== Plasma metabolites in adults with nonalcoholic fatty liver disease compared with healthy adults, by GC-TOF MS ==

Fasting plasma from adults with nonalcoholic fatty liver disease, drawn within two weeks before bariatric surgery, was compared with plasma from healthy volunteers of normal body weight. Nonalcoholic fatty liver disease is fat accumulation in the liver that is not caused by alcohol, and it is closely tied to obesity and insulin resistance. Polar metabolites were measured by gas chromatography coupled to time-of-flight mass spectrometry.

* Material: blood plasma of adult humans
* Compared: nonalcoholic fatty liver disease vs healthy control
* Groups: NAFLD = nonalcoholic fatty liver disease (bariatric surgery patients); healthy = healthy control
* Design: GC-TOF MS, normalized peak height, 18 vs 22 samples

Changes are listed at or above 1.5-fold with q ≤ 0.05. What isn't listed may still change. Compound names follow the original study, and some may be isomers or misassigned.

Of 154 compounds compared, 8 were higher and 6 lower in “NAFLD” than in “healthy”.

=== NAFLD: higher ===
* Hypoxanthine | 3-fold, 18/18 agree
* Palmitoleic acid | 2.5-fold, 15/18 agree
* Lactic acid | 1.9-fold, 16/18 agree
* Glycerol | 1.7-fold, 16/18 agree
* Xanthine | 1.6-fold, 16/18 agree
* Fructose | 1.6-fold, 17/18 agree
* Shikimic acid | 1.6-fold, 14/18 agree
* Isocitric acid | 1.6-fold, 18/18 agree

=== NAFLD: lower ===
* Phosphoenolpyruvic acid | 2.5-fold, 14/18 agree
* Indole-3-propionic acid | 2.3-fold, 17/18 agree
* Glutamine | 2.2-fold, 15/18 agree
* Hexitol | 2.1-fold, 16/18 agree
* Methionine sulfoxide | 1.9-fold, 17/18 agree
* Citrulline | 1.9-fold, 16/18 agree

Palmitoleic acid, a product of de novo lipogenesis, is higher in the patients, as is glycerol, which is released when stored fat is broken down. Indole-3-propionic acid, which gut bacteria make from tryptophan, is lower, along with glutamine and citrulline. The patients were severely obese candidates for surgery and the controls were lean, so these differences reflect obesity as well as liver disease; higher hypoxanthine and lactate can also arise from differences in blood handling.